NAC-A/B domain-containing protein (A0A0D9QYA3) in Chlorocebus sabaeus

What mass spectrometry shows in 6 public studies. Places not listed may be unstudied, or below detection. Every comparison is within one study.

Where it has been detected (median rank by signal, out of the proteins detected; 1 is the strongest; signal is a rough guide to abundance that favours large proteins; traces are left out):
Vero E6 cells (Chlorocebus sabaeus with Severe acute respiratory syndrome coronavirus 2) — rank 160 of 1600 (5 studies, 120 to 1700)
COS-7 cells — rank 470 of 7900 (1 study)
Vero E6 cells — rank 1900 of 6100 (1 study)